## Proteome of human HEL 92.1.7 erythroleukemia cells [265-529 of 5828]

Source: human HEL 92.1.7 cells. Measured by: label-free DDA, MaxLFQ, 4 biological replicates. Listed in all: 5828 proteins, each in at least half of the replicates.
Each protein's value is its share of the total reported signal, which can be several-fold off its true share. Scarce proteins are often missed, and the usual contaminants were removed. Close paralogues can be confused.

* BLVRB (Flavin reductase (NADPH))  760 ppm
* DDX3X (ATP-dependent RNA helicase DDX3X)  760 ppm
* ACTR3 (Actin-related protein 3)  750 ppm
* GARS1 (Glycine--tRNA ligase)  750 ppm
* H2BC21/H2BC11/H2BC3/… (Histone H2B type 2-E)  740 ppm
* RAB11A (Ras-related protein Rab-11A)  740 ppm
* TPT1 (Translationally-controlled tumor protein)  740 ppm
* RCC2 (Protein RCC2)  740 ppm
* KHDRBS1 (KH domain-containing, RNA-binding, signal transduction-associated protein 1)  740 ppm
* CACYBP (Calcyclin-binding protein)  740 ppm
* YWHAQ (14-3-3 protein theta)  730 ppm
* RPL24 (Large ribosomal subunit protein eL24)  730 ppm
* RPS17 (Small ribosomal subunit protein eS17)  730 ppm
* PLEK (Pleckstrin)  730 ppm
* ATP1A1 (Sodium/potassium-transporting ATPase subunit alpha-1)  720 ppm
* PDCD6IP (Programmed cell death 6-interacting protein)  720 ppm
* SULT1A3 (Sulfotransferase 1A3)  720 ppm
* RPL27A (Large ribosomal subunit protein uL15)  710 ppm
* PTGES3 (Prostaglandin E synthase 3)  710 ppm
* PCBP2 (Poly(rC)-binding protein 2)  710 ppm
* SUPT16H (FACT complex subunit SPT16)  710 ppm
* TUBB4B (Tubulin beta-4B chain)  700 ppm
* VAPA (Vesicle-associated membrane protein-associated protein A)  700 ppm
* HNRNPA0 (Heterogeneous nuclear ribonucleoprotein A0)  700 ppm
* RPS8 (Small ribosomal subunit protein eS8)  700 ppm
* CA2 (Carbonic anhydrase 2)  700 ppm
* ESYT1 (Extended synaptotagmin-1)  700 ppm
* HNRNPAB (Heterogeneous nuclear ribonucleoprotein A/B)  700 ppm
* THRAP3 (Thyroid hormone receptor-associated protein 3)  690 ppm
* UBE2N (Ubiquitin-conjugating enzyme E2 N)  680 ppm
* EEF1B2 (Elongation factor 1-beta)  680 ppm
* RPS20 (Small ribosomal subunit protein uS10)  680 ppm
* DNMT1 (DNA (cytosine-5)-methyltransferase 1)  670 ppm
* HDGF (Hepatoma-derived growth factor)  670 ppm
* TOP2A (DNA topoisomerase 2-alpha)  670 ppm
* MARS1 (Methionine--tRNA ligase, cytoplasmic)  670 ppm
* RPS16 (Small ribosomal subunit protein uS9)  670 ppm
* HADHB (Trifunctional enzyme subunit beta, mitochondrial)  670 ppm
* KARS1 (Lysine--tRNA ligase)  670 ppm
* DDX1 (ATP-dependent RNA helicase DDX1)  670 ppm
* FARSB (Phenylalanine--tRNA ligase beta subunit)  670 ppm
* KPNA2 (Importin subunit alpha-1)  660 ppm
* PSME1 (Proteasome activator complex subunit 1)  660 ppm
* TOP2B (DNA topoisomerase 2-beta)  660 ppm
* NAP1L1 (Nucleosome assembly protein 1-like 1)  660 ppm
* COTL1 (Coactosin-like protein)  660 ppm
* RPL23 (Large ribosomal subunit protein uL14)  660 ppm
* NOP56 (Nucleolar protein 56)  660 ppm
* RPL18A (Large ribosomal subunit protein eL20)  650 ppm
* UBR4 (E3 ubiquitin-protein ligase UBR4)  650 ppm
* CAT (Catalase)  650 ppm
* SRSF7 (Serine/arginine-rich splicing factor 7)  650 ppm
* BANF1 (Barrier-to-autointegration factor)  650 ppm
* DHX15 (ATP-dependent RNA helicase DHX15)  650 ppm
* COPA (Coatomer subunit alpha)  650 ppm
* RUVBL2 (RuvB-like 2)  640 ppm
* PAK2 (Serine/threonine-protein kinase PAK 2)  640 ppm
* SF3B3 (Splicing factor 3B subunit 3)  640 ppm
* PSMA5 (Proteasome subunit alpha type-5)  630 ppm
* HNRNPDL (Heterogeneous nuclear ribonucleoprotein D-like)  630 ppm
* RPS26/RPS26P11 (Small ribosomal subunit protein eS26)  630 ppm
* HNRNPF (Heterogeneous nuclear ribonucleoprotein F)  630 ppm
* TPP2 (Tripeptidyl-peptidase 2)  630 ppm
* RSL1D1 (Ribosomal L1 domain-containing protein 1)  620 ppm
* NOP58 (Nucleolar protein 58)  620 ppm
* YBX1 (Y-box-binding protein 1)  620 ppm
* PPA1 (Inorganic pyrophosphatase)  620 ppm
* MAPRE1 (Microtubule-associated protein RP/EB family member 1)  620 ppm
* RHOA (Transforming protein RhoA)  620 ppm
* SF3A1 (Splicing factor 3A subunit 1)  620 ppm
* CAPZA1 (F-actin-capping protein subunit alpha-1)  610 ppm
* H2AZ2/H2AZ1 (Histone H2A.V)  610 ppm
* ACADM (Medium-chain specific acyl-CoA dehydrogenase, mitochondrial)  610 ppm
* ARHGEF2 (Rho guanine nucleotide exchange factor 2)  610 ppm
* ST13/ST13P5 (Hsc70-interacting protein)  610 ppm
* EIF2S3/EIF2S3B (Eukaryotic translation initiation factor 2 subunit 3)  610 ppm
* CDC37 (Hsp90 co-chaperone Cdc37)  600 ppm
* VDAC2 (Non-selective voltage-gated ion channel VDAC2)  600 ppm
* SF3B2 (Splicing factor 3B subunit 2)  600 ppm
* TARS1 (Threonine--tRNA ligase 1, cytoplasmic)  600 ppm
* RNH1 (Ribonuclease inhibitor)  600 ppm
* CHD4 (Chromodomain-helicase-DNA-binding protein 4)  600 ppm
* FMC1/LUC7L2 (Protein FMC1 homolog)  600 ppm
* RANBP2 (E3 SUMO-protein ligase RanBP2)  590 ppm
* SPTBN1 (Spectrin beta chain, non-erythrocytic 1)  590 ppm
* LARS1 (Leucine--tRNA ligase, cytoplasmic)  590 ppm
* TFRC (Transferrin receptor protein 1)  590 ppm
* FH (Fumarate hydratase, mitochondrial)  590 ppm
* QARS1 (Glutamine--tRNA ligase)  590 ppm
* RPL19 (Large ribosomal subunit protein eL19)  580 ppm
* FUBP1 (Far upstream element-binding protein 1)  580 ppm
* ATAD3A (ATPase family AAA domain-containing protein 3A)  580 ppm
* EIF3B (Eukaryotic translation initiation factor 3 subunit B)  580 ppm
* STRAP (Serine-threonine kinase receptor-associated protein)  570 ppm
* SPTA1 (Spectrin alpha chain, erythrocytic 1)  570 ppm
* RAB7A (Ras-related protein Rab-7a)  570 ppm
* RPL13A (Large ribosomal subunit protein uL13)  570 ppm
* RCC1 (Regulator of chromosome condensation)  570 ppm
* TXN (Thioredoxin)  570 ppm
* RPS27 (Small ribosomal subunit protein eS27)  570 ppm
* SRRT (Serrate RNA effector molecule homolog)  570 ppm
* ACTC1/ACTA1 (Actin, alpha cardiac muscle 1)  570 ppm
* TXNDC5 (Thioredoxin domain-containing protein 5)  570 ppm
* EIF3C/EIF3CL (Eukaryotic translation initiation factor 3 subunit C)  560 ppm
* TMSB4X (Thymosin beta-4)  560 ppm
* UQCRC2 (Cytochrome b-c1 complex subunit 2, mitochondrial)  560 ppm
* HMGA1 (High mobility group protein HMG-I/HMG-Y)  560 ppm
* CDC42 (Cell division control protein 42 homolog)  560 ppm
* RANBP1 (Ran-specific GTPase-activating protein)  560 ppm
* PPP1CA (Serine/threonine-protein phosphatase PP1-alpha catalytic subunit)  560 ppm
* SNRNP70 (U1 small nuclear ribonucleoprotein 70 kDa)  550 ppm
* RPL27 (Large ribosomal subunit protein eL27)  550 ppm
* RPS14 (Small ribosomal subunit protein uS11)  550 ppm
* RPS15A (Small ribosomal subunit protein uS8)  550 ppm
* CBX3 (Chromobox protein homolog 3)  550 ppm
* RTN1 (Reticulon-1)  550 ppm
* RPS21 (Small ribosomal subunit protein eS21)  550 ppm
* SRP14 (Signal recognition particle 14 kDa protein)  550 ppm
* SLC3A2 (Amino acid transporter heavy chain SLC3A2)  550 ppm
* SNRPD2 (Small nuclear ribonucleoprotein Sm D2)  540 ppm
* ELAVL1 (ELAV-like protein 1)  540 ppm
* PDLIM1 (PDZ and LIM domain protein 1)  540 ppm
* RPL32 (Large ribosomal subunit protein eL32)  540 ppm
* CPNE1 (Copine-1)  540 ppm
* PRDX3 (Thioredoxin-dependent peroxide reductase, mitochondrial)  540 ppm
* CTPS1 (CTP synthase 1)  530 ppm
* MYBBP1A (Myb-binding protein 1A)  530 ppm
* PSMD1 (26S proteasome non-ATPase regulatory subunit 1)  530 ppm
* CS (Citrate synthase, mitochondrial)  530 ppm
* PNP (Purine nucleoside phosphorylase)  530 ppm
* EFTUD2 (116 kDa U5 small nuclear ribonucleoprotein component)  530 ppm
* RPL9 (Large ribosomal subunit protein uL6)  530 ppm
* MTDH (Protein LYRIC)  530 ppm
* GATD3 (Glutamine amidotransferase-like class 1 domain-containing protein 3, mitochondrial)  530 ppm
* ANK1 (Ankyrin-1)  530 ppm
* RPL31 (Large ribosomal subunit protein eL31)  530 ppm
* PKLR (Pyruvate kinase PKLR)  520 ppm
* PSMA1 (Proteasome subunit alpha type-1)  520 ppm
* PSMD11 (26S proteasome non-ATPase regulatory subunit 11)  520 ppm
* MACF1 (Microtubule actin crosslinking factor 1)  520 ppm
* GSTO1 (Glutathione S-transferase omega-1)  520 ppm
* PRPF19 (Pre-mRNA-processing factor 19)  520 ppm
* PRDX2 (Peroxiredoxin-2)  520 ppm
* CPOX (Oxygen-dependent coproporphyrinogen-III oxidase, mitochondrial)  520 ppm
* RPL28 (Large ribosomal subunit protein eL28)  520 ppm
* RPL34 (Large ribosomal subunit protein eL34)  520 ppm
* HNRNPH3 (Heterogeneous nuclear ribonucleoprotein H3)  520 ppm
* SMC3 (Structural maintenance of chromosomes protein 3)  510 ppm
* SMC1A (Structural maintenance of chromosomes protein 1A)  510 ppm
* ANXA5 (Annexin A5)  510 ppm
* GSPT1 (Eukaryotic peptide chain release factor GTP-binding subunit ERF3A)  510 ppm
* DDB1 (DNA damage-binding protein 1)  510 ppm
* IQGAP1 (Ras GTPase-activating-like protein IQGAP1)  510 ppm
* RALY (RNA-binding protein Raly)  510 ppm
* COPG1 (Coatomer subunit gamma-1)  510 ppm
* ACIN1 (Apoptotic chromatin condensation inducer 1)  500 ppm
* RPS23 (Small ribosomal subunit protein uS12)  500 ppm
* PEBP1 (Phosphatidylethanolamine-binding protein 1)  500 ppm
* FUS (RNA-binding protein FUS)  500 ppm
* ABCE1 (ATP-binding cassette sub-family E member 1)  500 ppm
* COPB1 (Coatomer subunit beta)  500 ppm
* COX4I1 (Cytochrome c oxidase subunit 4 isoform 1, mitochondrial)  490 ppm
* PFAS (Phosphoribosylformylglycinamidine synthase)  490 ppm
* PLIN3 (Perilipin-3)  490 ppm
* CNBP (CCHC-type zinc finger nucleic acid binding protein)  490 ppm
* HMGN3 (High mobility group nucleosome-binding domain-containing protein 3)  480 ppm
* SRSF6 (Serine/arginine-rich splicing factor 6)  480 ppm
* DBN1 (Drebrin)  480 ppm
* PSMA7 (Proteasome subunit alpha type-7)  480 ppm
* C1QBP (Complement component 1 Q subcomponent-binding protein, mitochondrial)  480 ppm
* KTN1 (Kinectin)  480 ppm
* UQCRC1 (Cytochrome b-c1 complex subunit 1, mitochondrial)  480 ppm
* IDH2 (Isocitrate dehydrogenase [NADP], mitochondrial)  480 ppm
* EIF3L (Eukaryotic translation initiation factor 3 subunit L)  480 ppm
* UBE2L3 (Ubiquitin-conjugating enzyme E2 L3)  470 ppm
* PSMC1 (26S proteasome regulatory subunit 4)  470 ppm
* TRAP1 (Heat shock protein 75 kDa, mitochondrial)  470 ppm
* SP100 (Nuclear autoantigen Sp-100)  470 ppm
* U2AF2 (Splicing factor U2AF 65 kDa subunit)  470 ppm
* ATP5PB (ATP synthase peripheral stalk subunit b, mitochondrial)  460 ppm
* NAA15 (N-alpha-acetyltransferase 15, NatA auxiliary subunit)  460 ppm
* ACO2 (Aconitate hydratase, mitochondrial)  460 ppm
* RARS1 (Arginine--tRNA ligase, cytoplasmic)  460 ppm
* PDIA4 (Protein disulfide-isomerase A4)  460 ppm
* PFKP (ATP-dependent 6-phosphofructokinase, platelet type)  460 ppm
* BCLAF1 (Bcl-2-associated transcription factor 1)  460 ppm
* GSS (Glutathione synthetase)  460 ppm
* PSMC6 (26S proteasome regulatory subunit 10B)  460 ppm
* NARS1 (Asparagine--tRNA ligase, cytoplasmic)  460 ppm
* HUWE1 (E3 ubiquitin-protein ligase HUWE1)  460 ppm
* PRDX5 (Peroxiredoxin-5, mitochondrial)  460 ppm
* PSMC4 (26S proteasome regulatory subunit 6B)  460 ppm
* PCNA (Proliferating cell nuclear antigen)  460 ppm
* LTA4H (Leukotriene A-4 hydrolase)  460 ppm
* TPM4 (Tropomyosin alpha-4 chain)  460 ppm
* PFKL (ATP-dependent 6-phosphofructokinase, liver type)  450 ppm
* SLC25A3 (Solute carrier family 25 member 3)  450 ppm
* NPEPPS (Puromycin-sensitive aminopeptidase)  450 ppm
* NOP2 (28S rRNA (cytosine(4447)-C(5))-methyltransferase)  450 ppm
* S100A6 (Protein S100-A6)  450 ppm
* LGALS1 (Galectin-1)  450 ppm
* ARHGDIA (Rho GDP-dissociation inhibitor 1)  450 ppm
* ARPC1B (Actin-related protein 2/3 complex subunit 1B)  450 ppm
* ZYX (Zyxin)  450 ppm
* RTCB (RNA-splicing ligase RtcB homolog)  440 ppm
* ACAT2 (Acetyl-CoA acetyltransferase, cytosolic)  440 ppm
* SMC4 (Structural maintenance of chromosomes protein 4)  440 ppm
* RPS28 (Small ribosomal subunit protein eS28)  440 ppm
* IPO4 (Importin-4)  440 ppm
* ESD (S-formylglutathione hydrolase)  440 ppm
* MAP4 (Microtubule-associated protein)  440 ppm
* EIF3J (Eukaryotic translation initiation factor 3 subunit J)  440 ppm
* PCMT1 (Protein-L-isoaspartate(D-aspartate) O-methyltransferase)  440 ppm
* G3BP1 (Ras GTPase-activating protein-binding protein 1)  440 ppm
* GLO1 (Lactoylglutathione lyase)  440 ppm
* EIF2S1 (Eukaryotic translation initiation factor 2 subunit 1)  430 ppm
* PGM2 (Phosphopentomutase)  430 ppm
* G6PD (Glucose-6-phosphate 1-dehydrogenase)  430 ppm
* EIF3F (Eukaryotic translation initiation factor 3 subunit F)  430 ppm
* HP1BP3 (Heterochromatin protein 1-binding protein 3)  430 ppm
* RPN2 (Dolichyl-diphosphooligosaccharide--protein glycosyltransferase subunit 2)  430 ppm
* YWHAB (14-3-3 protein beta/alpha)  430 ppm
* TXNL1 (Thioredoxin-like protein 1)  430 ppm
* MIF (Macrophage migration inhibitory factor)  430 ppm
* RAB10 (Ras-related protein Rab-10)  430 ppm
* CKAP5 (Cytoskeleton-associated protein 5)  430 ppm
* ATP5PD (ATP synthase peripheral stalk subunit d, mitochondrial)  430 ppm
* VPS35 (Vacuolar protein sorting-associated protein 35)  420 ppm
* RPS15 (Small ribosomal subunit protein uS19)  420 ppm
* RAB1A (Ras-related protein Rab-1A)  420 ppm
* CDC5L (Cell division cycle 5-like protein)  420 ppm
* SON (Protein SON)  420 ppm
* RBBP7 (Histone-binding protein RBBP7)  420 ppm
* INPP5D (Phosphatidylinositol 3,4,5-trisphosphate 5-phosphatase 1)  420 ppm
* IDH1 (Isocitrate dehydrogenase [NADP] cytoplasmic)  410 ppm
* ATP2A2 (Sarcoplasmic/endoplasmic reticulum calcium ATPase 2)  410 ppm
* TRA2B (Transformer-2 protein homolog beta)  410 ppm
* G3BP2 (Ras GTPase-activating protein-binding protein 2)  410 ppm
* SMARCA5 (SWI/SNF-related matrix-associated actin-dependent regulator of chromatin subfamily A member 5)  410 ppm
* HDLBP (Vigilin)  410 ppm
* HNRNPUL2 (Heterogeneous nuclear ribonucleoprotein U-like protein 2)  410 ppm
* ALDH18A1 (Delta-1-pyrroline-5-carboxylate synthase)  410 ppm
* EPB41L2 (Band 4.1-like protein 2)  410 ppm
* ACO1 (Cytoplasmic aconitate hydratase)  410 ppm
* DECR1 (2,4-dienoyl-CoA reductase [(3E)-enoyl-CoA-producing], mitochondrial)  410 ppm
* RBM14 (RNA-binding protein 14)  410 ppm
* APEX1 (DNA repair nuclease/redox regulator APEX1)  400 ppm
* PTPRC (Receptor-type tyrosine-protein phosphatase C)  400 ppm
* UPF1 (Regulator of nonsense transcripts 1)  400 ppm
* ALDOC (Fructose-bisphosphate aldolase C)  400 ppm
* CCAR2 (Cell cycle and apoptosis regulator protein 2)  400 ppm
* SMC2 (Structural maintenance of chromosomes protein 2)  400 ppm
* LAP3 (Cytosol aminopeptidase)  400 ppm
* ANP32B (Acidic leucine-rich nuclear phosphoprotein 32 family member B)  400 ppm
* APRT (Adenine phosphoribosyltransferase)  400 ppm
* PICALM (Phosphatidylinositol-binding clathrin assembly protein)  400 ppm
* CBX5 (Chromobox protein homolog 5)  400 ppm
* PABPC4 (Polyadenylate-binding protein 4)  400 ppm
* DNM2 (Dynamin-2)  400 ppm
* HEATR1 (HEAT repeat-containing protein 1)  390 ppm
* PFKM (ATP-dependent 6-phosphofructokinase, muscle type)  390 ppm
* PSMC2 (26S proteasome regulatory subunit 7)  390 ppm
* DNM1L (Dynamin-1-like protein)  390 ppm
* DDX18 (ATP-dependent RNA helicase DDX18)  390 ppm
* RAC2 (Ras-related C3 botulinum toxin substrate 2)  390 ppm